== Zea mays LOC542217 Alpha-mannosidase [A0A1D6F5U0] ==

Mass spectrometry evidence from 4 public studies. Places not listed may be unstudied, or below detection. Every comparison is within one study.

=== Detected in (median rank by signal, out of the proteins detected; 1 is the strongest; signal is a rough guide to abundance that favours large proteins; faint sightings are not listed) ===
root (Zea mays with Herbaspirillum seropedicae): rank 160 of 1000 (1 study)
root: rank 580 of 1100 (2 studies, 460 to 700)
leaf: rank 660 of 1400 (2 studies, 610 to 700)

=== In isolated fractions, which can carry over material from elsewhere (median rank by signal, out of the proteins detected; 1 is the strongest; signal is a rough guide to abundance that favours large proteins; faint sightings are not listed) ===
root, soluble fraction: rank 330 of 1100 (1 study)